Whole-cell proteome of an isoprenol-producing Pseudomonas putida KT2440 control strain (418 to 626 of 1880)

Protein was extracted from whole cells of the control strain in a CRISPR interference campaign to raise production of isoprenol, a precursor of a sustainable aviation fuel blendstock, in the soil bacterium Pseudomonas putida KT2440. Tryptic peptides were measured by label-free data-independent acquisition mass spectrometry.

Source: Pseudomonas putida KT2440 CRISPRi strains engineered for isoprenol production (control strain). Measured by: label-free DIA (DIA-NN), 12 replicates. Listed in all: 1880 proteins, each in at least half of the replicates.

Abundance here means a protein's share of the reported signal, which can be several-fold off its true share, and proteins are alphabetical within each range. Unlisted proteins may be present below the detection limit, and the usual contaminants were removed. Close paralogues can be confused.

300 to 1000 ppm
aconitate hydratase (acnA-II) [Q88KF4]; alanine transaminase (alaA) [Q88LQ7]; Carbamate kinase (arcC) [Q88P54]; Ornithine carbamoyltransferase (argF) [Q88NX4]; 3-dehydroquinate synthase (aroB) [Q88CV2]; Phospho-2-dehydro-3-deoxyheptonate aldolase (aroF-I) [Q88KG6]; L-arginine ABC transporter-periplasmic binding subunit (artJ) [Q88R52]; ATP synthase epsilon chain (atpC) [Q88BX5]; ATP synthase subunit c (atpE) [Q88BW9]; ATP synthase subunit delta (atpH) [Q88BX1]; Outer membrane protein assembly factor BamD (bamD) [Q88Q73]; Curved DNA-binding protein (cbpA) [Q88DH7]; Protein-glutamate methylesterase/protein-glutamine glutaminase of group 1 operon (cheB1) [Q88EW5]; Quinone reductase (chrR) [Q88FF8]; ATP-dependent Clp protease proteolytic subunit (clpP) [Q88KJ0]; Protein ClpV1 (clpV) [Q88IA4]; Cytidylate kinase (cmk) [Q88M04]; phosphomannomutase (cpsG) [Q88LZ9]; Catabolite repressor-activator, DNA-binding transcriptional dual regulator (cra) [Q88PQ6]; Carboxy-terminal-processing protease (ctpA) [Q88CX2]; Ubiquinol oxidase subunit 2 (cyoA) [Q88PN7]; Cytochrome bo(3) ubiquinol oxidase subunit 1 (cyoB) [Q88PN6]; Transcriptional dual regulator / CysB-O-acetyl-L-serine (cysB) [Q88KG3]; N-succinyl-L,L-diaminopimelate aminotransferase alternative (dapC) [Q88MI3].
D-alanine--D-alanine ligase B (ddlB) [Q88N74]; Coenzyme A biosynthesis bifunctional protein CoaBC (dfp) [Q88C96]; Chromosomal replication initiator protein DnaA (dnaA) [P0A116]; 1-deoxy-D-xylulose-5-phosphate synthase (dxs) [Q88QG7]; 3-hydroxyacyl-[acyl-carrier-protein] dehydratase FabZ (fabZ) [Q88MG9]; 3-ketoacyl-CoA thiolase (fadA) [Q88L01]; Formate dehydrogenase-O major subunit (fdoG) [A0A140FVZ1]; Signal recognition particle protein (ffh) [Q88MV7]; Motility protein fimV (fimV) [Q88LE1]; Flagellar biosynthesis protein FlhF (flhF) [Q88EV9]; Bifunctional protein FolD 2 (folD2) [Q88KM5]; GTP cyclohydrolase 1 1 (folE1) [Q88LV4]; Outer membrane ferripyoverdine receptor FpvA, TonB-dependent (fpvA) [Q88F81]; phosphoenolpyruvate--protein phosphotransferase (fruB) [Q88PQ5]; ATP-dependent zinc metalloprotease FtsH (ftsH) [Q88DV1]; Signal recognition particle receptor FtsY (ftsY) [Q88CR9]; Cell division protein FtsZ (ftsZ) [Q59692]; UTP--glucose-1-phosphate uridylyltransferase (galU) [Q88GA4]; aminomethyltransferase (gcvT-I) [Q88P67]; Malate synthase G (glcB) [Q88QX8]; Glucokinase (glk) [Q88P42]; Bifunctional protein GlmU (glmU) [Q88BX6]; Bifunctional glutamine synthetase adenylyltransferase/adenylyl-removing enzyme (glnE) [Q88QZ4]; Glutathione reductase (gor) [Q88GA5].
Glutaredoxin (grxD) [Q88NX2]; Glutamate--cysteine ligase (gshA) [Q88R90]; Glutathione synthetase (gshB) [Q88D35]; Oxygen-dependent coproporphyrinogen-III oxidase (hemF) [Q88RQ6]; HTH-type transcriptional regulator HexR (hexR) [Q88P32]; GTPase HflX (hflX) [Q88DD4]; Bifunctional protein HldE (hldE) [Q88D93]; fumarylacetoacetase (hmgB) [Q88E48]; 4-hydroxyphenylpyruvate dioxygenase (hpd) [Q88HC7]; ATP-dependent helicase HrpA (hrpA) [Q88EC0]; 33 kDa chaperonin (hslO) [Q88R81]; ATP-dependent protease subunit HslV (hslV) [Q88D28]; Integration host factor subunit alpha (ihfA) [P0A126]; Translation initiation factor IF-1 (infA) [P65117]; Octaprenyl diphosphate synthase (ispB) [Q88Q11]; 2-dehydro-3-deoxyphosphooctonate aldolase 1 (kdsA1) [Q88MG0]; O-succinylhomoserine sulfhydrylase (metZ) [Q88LD4]; Transcription-repair-coupling factor (mfd) [Q88KZ1]; UDP-N-acetylmuramate--L-alanine ligase (murC) [Q88N75]; UDP-N-acetylmuramoylalanine--D-glutamate ligase (murD) [Q88N78]; UDP-N-acetylmuramoyl-tripeptide--D-alanyl-D-alanine ligase (murF) [Q88N80]; nicotinate-nucleotide diphosphorylase (carboxylating) (nadC) [Q88PR1]; Carboxynorspermidine/carboxyspermidine decarboxylase (nspC) [Q88IS0]; DNA-binding dual transcriptional regulator OmpR (ompR) [Q88R87].
Glucans biosynthesis protein G (opgG) [Q88D03]; Hydrogen peroxide-inducible genes activator (oxyR) [Q88C74]; DNA topoisomerase 4 subunit A (parC) [Q88DB5]; Bifunctional chorismate mutase/prephenate dehydratase (pheA) [Q88M06]; Peptidyl-prolyl cis-trans isomerase C (Rotamase C) (ppiC-II) [Q88IC0]; TIGR04255 family protein (PP_0018) [Q88RW1]; Heme biosynthesis protein (PP_0189) [Q88RE2]; Peroxidase (PP_0235) [Q88R98]; AsmA domain-containing protein (PP_0287) [Q88R47]; CBS domain protein (PP_0354) [Q88QY0]; Acyl-CoA dehydrogenase (PP_0368) [Q88QW6]; UPF0229 protein PP_0396 (PP_0396) [P59351]; DUF2333 family protein (PP_0564) [Q88QD0]; Imelysin-like domain-containing protein (PP_0909) [Q88PE1]; OmpA family protein (PP_1121) [Q88NT3]; Glutathione S-transferase family protein (PP_1347) [Q88N68]; Heme utilization protein (PP_1399) [Q88N17]; OmpA family protein (PP_1502) [Q88MR7]; Polyphosphate kinase-2-related domain-containing protein (PP_1752) [Q88M23]; DUF2059 domain-containing protein (PP_1756) [Q88M19]; Hydrolase, isochorismatase family (PP_2233) [Q88KQ7]; Methyl-accepting chemotaxis transducer (PP_2310) [Q88KI0]; Peptidase M14 carboxypeptidase A domain-containing protein (PP_2364) [Q88KC6]; Universal stress protein family (PP_2648) [Q88JK1].
Acyl-CoA dehydrogenase family protein (PP_2793) [Q88J56]; DNA-binding response regulator (PP_2907) [Q88IU2]; Transcriptional regulator MvaT, P16 subunit (PP_2947) [Q88IQ2]; Glutathione S-transferase family protein (PP_3742) [Q88GI1]; histidine kinase (PP_3761) [Q88GG3]; Glutathione S-transferase family protein (PP_4104) [Q88FJ1]; Helicase HerA central domain-containing protein (PP_4448) [Q88EL4]; Putative NAD(P)H nitroreductase (PP_4506) [Q88EF9]; ATPase, AAA family (PP_4573) [Q88E93]; Azurin (PP_4870) [Q88DF5]; Iron ABC transporter, periplasmic iron-binding protein (PP_4881) [Q88DE5]; Polyhydroxyalkanoate granule-associated protein GA2 (PP_5007) [Q88D21]; Amino acid ABC transporter, periplasmic amino acid-binding protein (PP_5024) [Q88D05]; SPOR domain-containing protein (PP_5077) [Q88CV3]; Catabolite repression control protein (PP_5292) [Q88C91]; N(4)-bis(aminopropyl)spermidine synthase C-terminal domain-containing protein (PP_5395) [Q88BY9]; Coenzyme PQQ synthesis protein B (pqqB) [Q88QV5]; Peptide chain release factor 2 (prfB) [A0A140FW22]; Peptide chain release factor 3 (prfC) [Q88PH8]; Glutamate 5-kinase (proB) [Q88Q07]; Citrate synthase (prpC) [Q88KF5]; Bifunctional protein PutA (putA) [Q88D80]; Uricase/urate oxidase (puuD) [Q88IA0]; Dihydroorotase-like protein (pyrC') [Q88D29].
Orotate phosphoribosyltransferase (pyrE) [Q88C92]; Uridylate kinase (pyrH) [Q88MH8]; Quinone oxidoreductase (qor-I) [Q88RQ7]; 3,4-dihydroxy-2-butanone 4-phosphate synthase (ribAB-I) [Q88QH7]; Pseudouridine synthase (rluB) [A0A140FWP7]; Endoribonuclease G (RNAse G) (rng) [Q88PB3]; Ribulose-phosphate 3-epimerase (rpe) [Q88QS3]; Sulfate ABC transporter (sbp-I) [Q88EZ5]; Propionyl-CoA:succinate CoA transferase (scpC) [Q88RH5]; Succinate dehydrogenase hydrophobic membrane anchor subunit (sdhD) [Q88FA6]; Protein translocase subunit SecY (secY) [Q88QL5]; Peptidyl-prolyl cis-trans isomerase (slyD) [Q88PS2]; Biosynthetic arginine decarboxylase (speA) [Q88QC7]; guanosine-3',5'-bis(diphosphate) 3'-diphosphatase (spoT) [Q88C81]; Glutamylpolyamine synthetase (spuB) [Q88CJ7]; 3-mercaptopyruvate sulfurtransferase (sseA) [Q88CR2]; Protease involved in Microcin B17 maturation and in sensitivity to the DNA gyrase inhibitor LetD (tldD) [Q88PB0]; DNA topoisomerase 1 (topA) [Q88KZ9]; Thioredoxin (trx) [Q88QI2]; Toluene tolerance protein (ttg2D) [Q88P91]; Probable efflux pump periplasmic linker TtgA (ttgA) [Q88N30]; Ubiquinone/menaquinone biosynthesis C-methyltransferase UbiE (ubiE) [Q88D17]; UvrABC system protein A (uvrA) [Q88QK7]; Xanthine phosphoribosyltransferase (xpt) [Q88CB6].
Sec translocon accessory complex subunit YajC (yajC) [Q88PL6]; PhoH-like protein (ybeZ) [Q88DN7]; Ribosome-binding ATPase YchF (ychF) [Q88PX9]; Regulator of murein cross-linking (ygaU) [Q88R76]; Thiamine triphosphatase (ygiF) [Q88CJ4]; Amino acid ABC transporter-ATP-binding subunit (yhdZ) [Q88NB2]; Translation-related protein (yhiI) [Q88CH5]; OmpA/MotB domain-containing protein (yiaD) [Q88PS5]; Membrane protein insertase YidC (yidC) [P0A140]; Cell division protein ZipA (zipA) [Q88F24].

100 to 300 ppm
Betaine aldehyde dehydrogenase (betB) [Q88CW7]; Chemotaxis protein CheA (cheA) [Q88EW4]; Cytosine deaminase / isoguanine deaminase (codA) [Q88I13]; Siroheme synthase (cysG) [Q88FT3]; Periplasmic dipeptide transport protein (dppA-IV) [Q88C98]; Dihydropteroate synthase (folP) [Q88DV2]; Flavodoxin/ferredoxin--NADP reductase (fpr-II) [Q88E22]; Quinoprotein glucose dehydrogenase (gcd) [Q88MX4]; Glycine dehydrogenase (decarboxylating) 1 (gcvP1) [Q88P65]; Glutamine--fructose-6-phosphate aminotransferase [isomerizing] (glmS) [Q88BX8]; Glycerol kinase (glpK) [Q88NX8]; DNA-binding response regulator (gltR-II) [Q88P41]; Transcription elongation factor GreA (greA) [Q88DU7]; Imidazole glycerol phosphate synthase subunit HisH (hisH) [Q88R44]; site-specific DNA-methyltransferase (adenine-specific) (hsdM) [Q88DS8].
L-threonine dehydratase (ilvA-II) [Q88CN1]; DNA ligase (ligA) [Q88F25]; Cell shape-determining protein MreC (mreC) [Q88PB6]; UDP-N-acetylmuramoyl-L-alanyl-D-glutamate--2,6-diaminopimelate ligase (murE) [Q88N81]; L-aspartate oxidase (nadB) [Q88MZ2]; Beta-hexosaminidase (nagZ) [Q88KZ4]; NADH-quinone oxidoreductase subunit I (nuoI) [Q88FH0]; Transcriptional regulator (PP_0017) [Q88RW2]; Acetyltransferase, GNAT family (PP_0541) [Q88QF3]; Methyl-accepting chemotaxis transducer (PP_0584) [Q88QB0]; Omega-amino acid--pyruvate aminotransferase (PP_0596) [Q88Q98]; Nucleotide-binding protein PP_1352 (PP_1352) [P59560]; Hydrolase, isochorismatase family (PP_1826) [Q88LV1]; Enoyl-CoA hydratase/isomerase family protein (PP_1845) [Q88LT2]; ATP/GTP-binding protein of the AAA+ family (PP_1876) [Q88LQ3].
Putative 4-hydroxy-4-methyl-2-oxoglutarate aldolase (PP_2084) [Q88L51]; O-acetylhomoserine (Thiol)-lyase (PP_2528) [Q88JW9]; Aminoglycoside phosphotransferase (PP_2791) [Q88J58]; Endoribonuclease L-PSP (PP_3496) [Q88H65]; H-NS family protein MvaT (PP_3765) [Q88GF9]; YecA family protein (PP_4517) [Q88EE8]; UPF0250 protein PP_4802 (PP_4802) [Q88DM3]; Methyl-accepting chemotaxis transducer (PP_4888) [Q88DD9]; Signal transduction protein (PP_5311) [Q88C72]; Response regulator (PP_5324) [Q88C59]; Acetyltransferase, GNAT family (PP_5345) [Q88C38]; Pyrroline-5-carboxylate reductase (proC) [Q88GE6]; 2-methylisocitrate lyase (prpB) [Q88KF6]; N5-carboxyaminoimidazole ribonucleotide mutase (purE) [Q88C47]; Formyltetrahydrofolate deformylase (purU-II) [Q88N49].
Pyrimidine operon regulatory protein/uracil phosphoribosyltransferase (pyrR) [Q88D31]; Large ribosomal subunit protein uL30 (rpmD) [Q88QL7]; Large ribosomal subunit protein bL33 (rpmG) [Q88CA0]; RNA polymerase sigma-54 factor (rpoN) [P0A171]; DNA-directed RNA polymerase subunit omega (rpoZ) [Q88C82]; Ribosomal silencing factor RsfS (rsfS) [Q88DL6]; Glycerophosphoryl diester phosphodiesterase (ugpQ) [Q88KY7]; DNA 3'-5' helicase (uvrD) [Q88C31]; Type IV piliation protein (ycgB) [Q88QU1]; Transcriptional accessory protein (yhgF) [Q88R88].